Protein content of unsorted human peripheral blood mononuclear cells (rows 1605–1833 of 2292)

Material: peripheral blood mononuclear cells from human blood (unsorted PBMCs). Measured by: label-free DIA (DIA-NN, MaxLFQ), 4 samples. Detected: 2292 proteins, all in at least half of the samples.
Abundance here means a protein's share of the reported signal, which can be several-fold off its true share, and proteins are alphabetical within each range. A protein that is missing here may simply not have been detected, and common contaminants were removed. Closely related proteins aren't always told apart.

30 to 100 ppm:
gene	name
ACAD9	Complex I assembly factor ACAD9, mitochondrial
ACOT13	Acyl-coenzyme A thioesterase 13
ACSF3	Malonate--CoA ligase ACSF3, mitochondrial
ACSS1	Acetyl-coenzyme A synthetase 2-like, mitochondrial
ADNP	Activity-dependent neuroprotector homeobox protein
AGO2	Protein argonaute-2
AGPS	Alkyldihydroxyacetonephosphate synthase, peroxisomal
AHCYL1/AHCYL2	S-adenosylhomocysteine hydrolase-like protein 1
AK3	GTP:AMP phosphotransferase AK3, mitochondrial
AKAP13	A-kinase anchor protein 13
AKAP8	A-kinase anchor protein 8
ALDH6A1	Methylmalonate-semialdehyde/malonate-semialdehyde dehydrogenase [acylating], mitochondrial
AP2A2	AP-2 complex subunit alpha-2
ARHGEF2	Rho guanine nucleotide exchange factor 2
ASPSCR1	Tether containing UBX domain for GLUT4
ATAD3A	ATPase family AAA domain-containing protein 3A
ATP13A1	Endoplasmic reticulum transmembrane helix translocase
ATP2B4	Plasma membrane calcium-transporting ATPase 4
ATP6V1H	V-type proton ATPase subunit H
BAG6	Large proline-rich protein BAG6
BCL2L13	Bcl-2-like protein 13
BROX	BRO1 domain-containing protein BROX
BTF3	Transcription factor BTF3
BTK	Tyrosine-protein kinase BTK
BZW2	eIF5-mimic protein 1
C19orf53	Leydig cell tumor 10 kDa protein homolog
CACNA2D1	Voltage-dependent calcium channel subunit alpha-2/delta-1
CAMP	Cathelicidin antimicrobial peptide
CCDC124	Coiled-coil domain-containing protein 124
CD2	T-cell surface antigen CD2
CDIPT	CDP-diacylglycerol--inositol 3-phosphatidyltransferase
CDK5RAP3	CDK5 regulatory subunit-associated protein 3
CGGBP1	CGG triplet repeat-binding protein 1
CHD4	Chromodomain-helicase-DNA-binding protein 4
CIAPIN1	Anamorsin
CMAS	N-acylneuraminate cytidylyltransferase
CNPY2	Protein canopy homolog 2
COASY	Bifunctional coenzyme A synthase
CORO1B	Coronin-1B
CPA4	Carboxypeptidase A4
CPSF1	Cleavage and polyadenylation specificity factor subunit 1
CSDE1	Cold shock domain-containing protein E1
CSNK2A1	Casein kinase II subunit alpha
CST6	Cystatin-M
CUL3	Cullin-3
CYB5R1	NADH-cytochrome b5 reductase 1
DARS2	Aspartate--tRNA ligase, mitochondrial
DDAH2	Putative hydrolase DDAH2
DDX21	Nucleolar RNA helicase 2
DDX39A	ATP-dependent RNA helicase DDX39A
DIDO1	Death-inducer obliterator 1
DMAP1	DNA methyltransferase 1-associated protein 1
DPM1	Dolichol-phosphate mannosyltransferase subunit 1
DR1	Protein Dr1
DYSF	Dysferlin
ECI1	Enoyl-CoA delta isomerase 1, mitochondrial
ECPAS	Proteasome adapter and scaffold protein ECM29
EDC4	Enhancer of mRNA-decapping protein 4
EEA1	Early endosome antigen 1
EEFSEC	Selenocysteine-specific elongation factor
EIF3M	Eukaryotic translation initiation factor 3 subunit M
EIF4G2	Eukaryotic translation initiation factor 4 gamma 2
EMG1	Ribosomal RNA small subunit methyltransferase NEP1
EPS15	Epidermal growth factor receptor substrate 15
EPX	Eosinophil peroxidase
F11R	Junctional adhesion molecule A
FAM107B	Protein FAM107B
FAM120A	Constitutive coactivator of PPAR-gamma-like protein 1
FCGR3A	Low affinity immunoglobulin gamma Fc region receptor III-A
FTL	Ferritin light chain
FXR1	RNA-binding protein FXR1
GALNT2	Polypeptide N-acetylgalactosaminyltransferase 2
GET3	ATPase GET3
GIMAP8	GTPase IMAP family member 8
GLB1	Beta-galactosidase
GM2A	Ganglioside GM2 activator
GNAS	Guanine nucleotide-binding protein G(s) subunit alpha isoforms XLas
GRK6	G protein-coupled receptor kinase 6
GSDMA	Gasdermin-A
HAL	Histidine ammonia-lyase
HDLBP	Vigilin
HINT2	Adenosine 5'-monophosphoramidase HINT2
HMGCL	Hydroxymethylglutaryl-CoA lyase, mitochondrial
HPCAL1	Hippocalcin-like protein 1
HUWE1	E3 ubiquitin-protein ligase HUWE1
IARS1	Isoleucine--tRNA ligase, cytoplasmic
IGBP1	Immunoglobulin-binding protein 1
IGF2R	Cation-independent mannose-6-phosphate receptor
IGHD	Immunoglobulin heavy constant delta
IMPA2	Inositol monophosphatase 2
IMPDH1	Inosine-5'-monophosphate dehydrogenase 1
IPO5	Importin-5
IRF2BP2	Interferon regulatory factor 2-binding protein 2
ISG15	Ubiquitin-like protein ISG15
ITGA4	Integrin alpha-4
LARP1	La-related protein 1
LGALS3	Galectin-3
LGALSL	Galectin-related protein
LILRB2	Leukocyte immunoglobulin-like receptor subfamily B member 2
LRBA	Lipopolysaccharide-responsive and beige-like anchor protein
LYAR	Cell growth-regulating nucleolar protein
LYPLA2	Acyl-protein thioesterase 2
MAP1S	Microtubule-associated protein 1S
MAP3K2	Mitogen-activated protein kinase kinase kinase 2
MARK2	Serine/threonine-protein kinase MARK2
MLF2	Myeloid leukemia factor 2
MOSPD2	Motile sperm domain-containing protein 2
MSH2	DNA mismatch repair protein Msh2
MTCH2	Mitochondrial carrier homolog 2
MYDGF	Myeloid-derived growth factor
MYH10	Myosin-10
MYO9B	Unconventional myosin-IXb
NAA10	N-alpha-acetyltransferase 10
NAAA	N-acylethanolamine-hydrolyzing acid amidase
NBEAL2	Neurobeachin-like protein 2
NCF4	Neutrophil cytosol factor 4
NDUFA9	NADH dehydrogenase [ubiquinone] 1 alpha subcomplex subunit 9, mitochondrial
NDUFB5	NADH dehydrogenase [ubiquinone] 1 beta subcomplex subunit 5, mitochondrial
NEK7	Serine/threonine-protein kinase Nek7
NELFE	Negative elongation factor E
NFYC	Nuclear transcription factor Y subunit gamma
NIBAN2	Protein Niban 2
NIPSNAP1	Protein NipSnap homolog 1
NIT2	Omega-amidase NIT2
NOLC1	Nucleolar and coiled-body phosphoprotein 1
NOSIP	Nitric oxide synthase-interacting protein
NT5C2	Cytosolic purine 5'-nucleotidase
NUBP1	Cytosolic Fe-S cluster assembly factor NUBP1
NUP133	Nuclear pore complex protein Nup133
NUP214	Nuclear pore complex protein Nup214
NUP37	Nucleoporin Nup37
NUP54	Nucleoporin p54
OAS2	2'-5'-oligoadenylate synthase 2
OGT	UDP-N-acetylglucosamine--peptide N-acetylglucosaminyltransferase 110 kDa subunit
OSBPL8	Oxysterol-binding protein-related protein 8
OTULINL	Inactive ubiquitin thioesterase OTULINL
PABPC4	Polyadenylate-binding protein 4
PAPSS1	Bifunctional 3'-phosphoadenosine 5'-phosphosulfate synthase 1
PDIA5	Protein disulfide-isomerase A5
PGRMC1	Membrane-associated progesterone receptor component 1
PHGDH	D-3-phosphoglycerate dehydrogenase
PICALM	Phosphatidylinositol-binding clathrin assembly protein
PIK3AP1	Phosphoinositide 3-kinase adapter protein 1
PIK3C3	Phosphatidylinositol 3-kinase catalytic subunit type 3
PIN4	Peptidyl-prolyl cis-trans isomerase NIMA-interacting 4
PITHD1	PITH domain-containing protein 1
PITPNB	Phosphatidylinositol transfer protein beta isoform
PLAA	Phospholipase A-2-activating protein
PLCG1	1-phosphatidylinositol 4,5-bisphosphate phosphodiesterase gamma-1
PLEKHF2	Pleckstrin homology domain-containing family F member 2
PLEKHO2	Pleckstrin homology domain-containing family O member 2
PLXNB2	Plexin-B2
POLD1	DNA polymerase delta catalytic subunit
PPAT	Amidophosphoribosyltransferase
PPID	Peptidyl-prolyl cis-trans isomerase D
PRPF3	U4/U6 small nuclear ribonucleoprotein Prp3
PRRC1	Protein PRRC1
PSMD5	26S proteasome non-ATPase regulatory subunit 5
PSMD9	26S proteasome non-ATPase regulatory subunit 9
PSTPIP1	Proline-serine-threonine phosphatase-interacting protein 1
PTPRJ	Receptor-type tyrosine-protein phosphatase eta
PURA	Transcriptional activator protein Pur-alpha
RAB8A	Ras-related protein Rab-8A
RAD21	Double-strand-break repair protein rad21 homolog
RAD50	DNA repair protein RAD50
RAE1	mRNA export factor RAE1
RAP1GDS1	Rap1 GTPase-GDP dissociation stimulator 1
RAVER1	Ribonucleoprotein PTB-binding 1
RBM10	RNA-binding protein 10
RBM22	Pre-mRNA-splicing factor RBM22
RER1	Protein RER1
RFC2	Replication factor C subunit 2
RGS14	Regulator of G-protein signaling 14
RIGI	Antiviral innate immune response receptor RIG-I
RRAS2	Ras-related protein R-Ras2
S100A14	Protein S100-A14
SAFB	Scaffold attachment factor B1
SAFB2	Scaffold attachment factor B2
SCAMP2	Secretory carrier-associated membrane protein 2
SCARB2	Lysosome membrane protein 2
SCFD1	Sec1 family domain-containing protein 1
SDCBP	Syntenin-1
SEC23IP	SEC23-interacting protein
SEH1L	Nucleoporin SEH1
SEMG1	Semenogelin-1
SGTB	Small glutamine-rich tetratricopeptide repeat-containing protein beta
SHTN1	Shootin-1
SIGLEC9	Sialic acid-binding Ig-like lectin 9
SKIC8	Superkiller complex protein 8
SMARCA2	SWI/SNF-related matrix-associated actin-dependent regulator of chromatin subfamily A member 2
SMARCD2	SWI/SNF-related matrix-associated actin-dependent regulator of chromatin subfamily D member 2
SMCHD1	Structural maintenance of chromosomes flexible hinge domain-containing protein 1
SNCA	Alpha-synuclein
SNRPC	U1 small nuclear ribonucleoprotein C
SNRPD2	Small nuclear ribonucleoprotein Sm D2
SORT1	Sortilin
SPNS1	Protein spinster homolog 1
SRPRB	Signal recognition particle receptor subunit beta
STRN	Striatin
STXBP3	Syntaxin-binding protein 3
SUPT5H	Transcription elongation factor SPT5
SYTL1	Synaptotagmin-like protein 1
TAF15	TATA-binding protein-associated factor 2N
TBXAS1	Thromboxane-A synthase
TERF2IP	Telomeric repeat-binding factor 2-interacting protein 1
TGFB1	Transforming growth factor beta-1 proprotein
THEMIS2	Protein THEMIS2
TIPRL	TIP41-like protein
TMED5	Transmembrane emp24 domain-containing protein 5
TMED7	Transmembrane emp24 domain-containing protein 7
TMT1A	Thiol S-methyltransferase TMT1A
TMTC3	Protein O-mannosyl-transferase TMTC3
TOMM40	Mitochondrial import receptor subunit TOM40 homolog
TRIM21	E3 ubiquitin-protein ligase TRIM21
TSG101	Tumor susceptibility gene 101 protein
UBA5	Ubiquitin-like modifier-activating enzyme 5
UBA7	Ubiquitin-like modifier-activating enzyme 7
UBAP2L	Ubiquitin-associated protein 2-like
UGDH	UDP-glucose 6-dehydrogenase
UPP1	Uridine phosphorylase 1
VPS16	Vacuolar protein sorting-associated protein 16 homolog
VTA1	Vacuolar protein sorting-associated protein VTA1 homolog
WDR37	WD repeat-containing protein 37
WDR44	WD repeat-containing protein 44
WDR5	WD repeat-containing protein 5
WDR77	Methylosome protein WDR77
WTAP	Pre-mRNA-splicing regulator WTAP
XRCC1	DNA repair protein XRCC1
YLPM1	YLP motif-containing protein 1